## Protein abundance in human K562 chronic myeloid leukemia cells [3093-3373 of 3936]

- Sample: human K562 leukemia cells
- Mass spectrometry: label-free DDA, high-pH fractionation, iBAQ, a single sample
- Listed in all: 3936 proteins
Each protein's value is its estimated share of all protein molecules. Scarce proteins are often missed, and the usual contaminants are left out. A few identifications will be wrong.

- YTHDC2 [Q9H6S0]  4 ppm
- SIRT1 [Q96EB6]  4 ppm
- HMMR [O75330]  4 ppm
- NCKAP1L [P55160]  3.9 ppm
- RRAGC [Q9HB90]  3.9 ppm
- AHCTF1 [Q8WYP5]  3.9 ppm
- ZNHIT2 [Q9UHR6]  3.9 ppm
- ZNF131 [P52739]  3.9 ppm
- NEPRO [Q6NW34]  3.9 ppm
- MRTFB [Q9ULH7]  3.9 ppm
- COMMD3 [Q9UBI1]  3.9 ppm
- AEBP2 [Q6ZN18]  3.9 ppm
- DCAF7 [P61962]  3.9 ppm
- FAM83D [Q9H4H8]  3.9 ppm
- TIMELESS [Q9UNS1]  3.9 ppm
- TANGO6 [Q9C0B7]  3.9 ppm
- GUF1 [Q8N442]  3.9 ppm
- CHD1 [O14646]  3.9 ppm
- NUFIP1 [Q9UHK0]  3.8 ppm
- SPC25 [Q9HBM1]  3.8 ppm
- EMSY [Q7Z589]  3.8 ppm
- MACO1 [Q8N5G2]  3.8 ppm
- GRAP2 [O75791]  3.8 ppm
- NT5DC3 [Q86UY8]  3.8 ppm
- ARHGAP5 [Q13017]  3.8 ppm
- WDR89 [Q96FK6]  3.8 ppm
- HAUS1 [Q96CS2]  3.8 ppm
- TYK2 [P29597]  3.8 ppm
- PIAS2 [O75928]  3.8 ppm
- DDX54 [Q8TDD1]  3.7 ppm
- CAMLG [P49069]  3.7 ppm
- MUS81 [Q96NY9]  3.7 ppm
- ZNF668 [Q96K58]  3.7 ppm
- MCM3AP [O60318]  3.7 ppm
- C1orf50 [Q9BV19]  3.7 ppm
- KIF20B [Q96Q89]  3.7 ppm
- PKP2 [Q99959]  3.7 ppm
- RNGTT [O60942]  3.7 ppm
- LNPEP [Q9UIQ6]  3.7 ppm
- IRF2BP1 [Q8IU81]  3.7 ppm
- PPP4R3B [Q5MIZ7]  3.7 ppm
- L3MBTL2 [Q969R5]  3.7 ppm
- LPGAT1 [Q92604]  3.6 ppm
- ANAPC4 [Q9UJX5]  3.6 ppm
- PLAUR [Q03405]  3.6 ppm
- DPH2 [Q9BQC3]  3.6 ppm
- ZFP36L2 [P47974]  3.6 ppm
- URB2 [Q14146]  3.6 ppm
- INTS9 [Q9NV88]  3.6 ppm
- PCYT2 [Q99447]  3.6 ppm
- PIP4K2C [Q8TBX8]  3.6 ppm
- PRC1 [O43663]  3.6 ppm
- DBR1 [Q9UK59]  3.6 ppm
- LRRFIP2 [Q9Y608]  3.6 ppm
- BRAT1 [Q6PJG6]  3.6 ppm
- AAGAB [Q6PD74]  3.6 ppm
- NUP85 [Q9BW27]  3.5 ppm
- ERCC4 [Q92889]  3.5 ppm
- HSDL2 [Q6YN16]  3.5 ppm
- TRIM11 [Q96F44]  3.5 ppm
- MAP4K4 [O95819]  3.5 ppm
- ANPEP [P15144]  3.5 ppm
- LDB1 [Q86U70]  3.5 ppm
- NAXD [Q8IW45]  3.5 ppm
- DBT [P11182]  3.5 ppm
- CA8 [P35219]  3.5 ppm
- R3HDM1 [Q15032]  3.5 ppm
- ATP2C1 [P98194]  3.5 ppm
- HLA-C [P10321]  3.5 ppm
- NOM1 [Q5C9Z4]  3.5 ppm
- RFC3 [P40938]  3.5 ppm
- IMPACT [Q9P2X3]  3.4 ppm
- FANCL [Q9NW38]  3.4 ppm
- ZBTB7B [O15156]  3.4 ppm
- MED16 [Q9Y2X0]  3.4 ppm
- ORC2 [Q13416]  3.4 ppm
- CAMK1 [Q14012]  3.4 ppm
- WDR24 [Q96S15]  3.4 ppm
- SLC30A1 [Q9Y6M5]  3.4 ppm
- WWP2 [O00308]  3.4 ppm
- NECAP2 [Q9NVZ3]  3.4 ppm
- DHX57 [Q6P158]  3.4 ppm
- STXBP5 [Q5T5C0]  3.4 ppm
- SASS6 [Q6UVJ0]  3.4 ppm
- NKTR [P30414]  3.4 ppm
- CTCF [P49711]  3.4 ppm
- MICAL2 [O94851]  3.3 ppm
- PIGO [Q8TEQ8]  3.3 ppm
- FASTKD2 [Q9NYY8]  3.3 ppm
- BAZ2A [Q9UIF9]  3.3 ppm
- SRXN1 [Q9BYN0]  3.3 ppm
- GPAT4 [Q86UL3]  3.3 ppm
- VIRMA [Q69YN4]  3.3 ppm
- PTGR1 [Q14914]  3.3 ppm
- WDR62 [O43379]  3.2 ppm
- ARFGAP1 [Q8N6T3]  3.2 ppm
- E4F1 [Q66K89]  3.2 ppm
- PPP1R12C [Q9BZL4]  3.2 ppm
- USP24 [Q9UPU5]  3.2 ppm
- STAM2 [O75886]  3.2 ppm
- THOC5 [Q13769]  3.2 ppm
- FBXO4 [Q9UKT5]  3.2 ppm
- GTF3C4 [Q9UKN8]  3.2 ppm
- PACS1 [Q6VY07]  3.2 ppm
- ADAP1 [O75689]  3.2 ppm
- TASOR2 [Q5VWN6]  3.2 ppm
- CDCA5 [Q96FF9]  3.2 ppm
- ARHGAP4 [P98171]  3.2 ppm
- FNBP1 [Q96RU3]  3.1 ppm
- TRMT6 [Q9UJA5]  3.1 ppm
- RPUSD4 [Q96CM3]  3.1 ppm
- TXNL1 [O43396]  3.1 ppm
- NUDT8 [Q8WV74]  3.1 ppm
- TWF1 [Q12792]  3.1 ppm
- ETV3 [P41162]  3.1 ppm
- PLXNB2 [O15031]  3.1 ppm
- APAF1 [O14727]  3.1 ppm
- PDLIM1 [O00151]  3.1 ppm
- SETD1A [O15047]  3.1 ppm
- RUBCN [Q92622]  3.1 ppm
- MTFR2 [Q6P444]  3.1 ppm
- PRMT6 [Q96LA8]  3.1 ppm
- SWAP70 [Q9UH65]  3.1 ppm
- LEMD3 [Q9Y2U8]  3.1 ppm
- ZYG11B [Q9C0D3]  3 ppm
- HDAC4 [P56524]  3 ppm
- LARP4 [Q71RC2]  3 ppm
- MIA2 [Q96PC5]  3 ppm
- PIBF1 [Q8WXW3]  3 ppm
- AP4E1 [Q9UPM8]  3 ppm
- LIMD1 [Q9UGP4]  3 ppm
- PI4K2A [Q9BTU6]  3 ppm
- CYB5R1 [Q9UHQ9]  3 ppm
- LETMD1 [Q6P1Q0]  3 ppm
- AAR2 [Q9Y312]  3 ppm
- COG7 [P83436]  2.9 ppm
- NCOA6 [Q14686]  2.9 ppm
- INCENP [Q9NQS7]  2.9 ppm
- SPIN4 [Q56A73]  2.9 ppm
- NAA35 [Q5VZE5]  2.9 ppm
- INTS7 [Q9NVH2]  2.9 ppm
- FMR1 [A0A087WY29]  2.9 ppm
- KLF13 [Q9Y2Y9]  2.9 ppm
- CLASP1 [Q7Z460]  2.9 ppm
- POLB [P06746]  2.9 ppm
- COG1 [Q8WTW3]  2.9 ppm
- NFXL1 [Q6ZNB6]  2.9 ppm
- VMA12 [Q8N511]  2.9 ppm
- NUCB1 [Q02818]  2.9 ppm
- MTM1 [Q13496]  2.9 ppm
- NOL8 [Q76FK4]  2.9 ppm
- EARS2 [Q5JPH6]  2.9 ppm
- MTG1 [Q9BT17]  2.9 ppm
- GSTCD [Q8NEC7]  2.9 ppm
- TCF20 [Q9UGU0]  2.9 ppm
- NFATC3 [Q12968]  2.9 ppm
- VPS4B [O75351]  2.9 ppm
- PUM2 [Q8TB72]  2.9 ppm
- RASGRP2 [Q7LDG7]  2.9 ppm
- DHRS3 [O75911]  2.9 ppm
- GPCPD1 [Q9NPB8]  2.9 ppm
- WDR41 [Q9HAD4]  2.9 ppm
- NOCT [Q9UK39]  2.9 ppm
- CDC7 [O00311]  2.8 ppm
- SCO1 [O75880]  2.8 ppm
- MAD1L1 [Q9Y6D9]  2.8 ppm
- BCL7C [Q8WUZ0]  2.8 ppm
- HPS6 [Q86YV9]  2.8 ppm
- ROCK1 [Q13464]  2.8 ppm
- DHX38 [Q92620]  2.8 ppm
- AFG2B [Q9BVQ7]  2.8 ppm
- MGA [Q8IWI9]  2.8 ppm
- N4BP1 [O75113]  2.8 ppm
- DYSF [O75923]  2.8 ppm
- EHBP1L1 [Q8N3D4]  2.8 ppm
- USP38 [Q8NB14]  2.8 ppm
- MAP2K2 [P36507]  2.8 ppm
- TRIM26 [Q12899]  2.8 ppm
- IPO11 [Q9UI26]  2.8 ppm
- FNDC3A [Q9Y2H6]  2.8 ppm
- PCCA [P05165]  2.8 ppm
- ARHGEF6 [Q15052]  2.8 ppm
- CDC20 [Q12834]  2.8 ppm
- CEP170 [Q5SW79]  2.8 ppm
- PLCL1 [Q15111]  2.8 ppm
- SLX4 [Q8IY92]  2.8 ppm
- OSBPL11 [Q9BXB4]  2.8 ppm
- HERC2 [O95714]  2.7 ppm
- GATA2/GATA5/GATA4/… [P23769]  2.7 ppm
- GRK6 [P43250]  2.7 ppm
- SMARCD1 [Q96GM5]  2.7 ppm
- ACAD9 [Q9H845]  2.7 ppm
- RIPK1 [Q13546]  2.7 ppm
- MTA3 [Q9BTC8]  2.7 ppm
- TRAPPC10 [P48553]  2.7 ppm
- SH3KBP1 [Q96B97]  2.7 ppm
- NIBAN1 [Q9BZQ8]  2.7 ppm
- ACAP2 [Q15057]  2.7 ppm
- CLIP1 [P30622]  2.7 ppm
- STK35/PDIK1L [Q8TDR2]  2.6 ppm
- ZNF732 [B4DXR9]  2.6 ppm
- SNX33 [Q8WV41]  2.6 ppm
- KIF18B [Q86Y91]  2.6 ppm
- PPP1R7 [Q15435]  2.6 ppm
- UBE2N [P61088]  2.6 ppm
- VPS16 [Q9H269]  2.6 ppm
- INPPL1 [O15357]  2.6 ppm
- DVL3 [Q92997]  2.6 ppm
- FASTKD5 [Q7L8L6]  2.6 ppm
- MON2 [Q7Z3U7]  2.6 ppm
- GFM2 [Q969S9]  2.6 ppm
- NF1 [P21359]  2.6 ppm
- SEL1L [Q9UBV2]  2.6 ppm
- DOCK9 [Q9BZ29]  2.6 ppm
- ZCCHC8 [Q6NZY4]  2.6 ppm
- NFKB2 [Q00653]  2.5 ppm
- COMTD1 [Q86VU5]  2.5 ppm
- GOLIM4 [O00461]  2.5 ppm
- KNL1 [Q8NG31]  2.5 ppm
- DROSHA [Q9NRR4]  2.5 ppm
- WDR48 [Q8TAF3]  2.5 ppm
- ANKS1A [Q92625]  2.5 ppm
- MAP3K20 [Q9NYL2]  2.5 ppm
- TBC1D22B [Q9NU19]  2.5 ppm
- SGTA [O43765]  2.5 ppm
- NOL4L [Q96MY1]  2.5 ppm
- STAT2 [P52630]  2.5 ppm
- ANLN [Q9NQW6]  2.5 ppm
- NOL11 [Q9H8H0]  2.5 ppm
- SOS1 [Q07889]  2.5 ppm
- WNK1 [Q9H4A3]  2.5 ppm
- CIP2A [Q8TCG1]  2.5 ppm
- PHIP [Q8WWQ0]  2.4 ppm
- WASHC5 [Q12768]  2.4 ppm
- PITPNB [P48739]  2.4 ppm
- INTS8 [Q75QN2]  2.4 ppm
- CEP192 [Q8TEP8]  2.4 ppm
- DGKZ [Q13574]  2.4 ppm
- FKBP15 [Q5T1M5]  2.4 ppm
- GK/GK3 [P32189]  2.4 ppm
- TMEM9B [Q9NQ34]  2.4 ppm
- RSBN1L [Q6PCB5]  2.4 ppm
- ERCC6L [Q2NKX8]  2.4 ppm
- LRIF1 [Q5T3J3]  2.4 ppm
- HDAC7 [Q8WUI4]  2.4 ppm
- PTK7 [Q13308]  2.4 ppm
- ABCC1 [P33527]  2.4 ppm
- MAN1B1 [Q9UKM7]  2.3 ppm
- DHRS13 [Q6UX07]  2.3 ppm
- NBAS [A2RRP1]  2.3 ppm
- GCC2 [Q8IWJ2]  2.3 ppm
- GPATCH8 [Q9UKJ3]  2.3 ppm
- DST [Q03001]  2.3 ppm
- RAVER2 [Q9HCJ3]  2.3 ppm
- TCIRG1 [Q13488]  2.3 ppm
- NR3C1 [P04150]  2.3 ppm
- WIPF1 [O43516]  2.3 ppm
- CCDC174 [Q6PII3]  2.3 ppm
- TOP1MT [Q969P6]  2.3 ppm
- QSER1 [Q2KHR3]  2.3 ppm
- GTSE1 [Q9NYZ3]  2.3 ppm
- NHERF2 [Q15599]  2.3 ppm
- PLCD1 [P51178]  2.3 ppm
- ANKLE2 [Q86XL3]  2.3 ppm
- CHTF18 [Q8WVB6]  2.3 ppm
- TASOR [Q9UK61]  2.3 ppm
- FMNL1 [O95466]  2.3 ppm
- ADAM17 [P78536]  2.3 ppm
- PLCB2 [Q00722]  2.3 ppm
- GOLGA4 [Q13439]  2.2 ppm
- C5orf34 [Q96MH7]  2.2 ppm
- LRCH1 [Q9Y2L9]  2.2 ppm
- PDE4DIP [Q5VU43]  2.2 ppm
- GCLC [P48506]  2.2 ppm
- FOXP4 [Q8IVH2]  2.2 ppm
- SHCBP1 [Q8NEM2]  2.2 ppm
- SPTB [P11277]  2.2 ppm
- RRAGA/RRAGB [Q7L523]  2.2 ppm
- PXN [P49023]  2.2 ppm
- ECT2 [Q9H8V3]  2.2 ppm
- TRMT5 [Q32P41]  2.2 ppm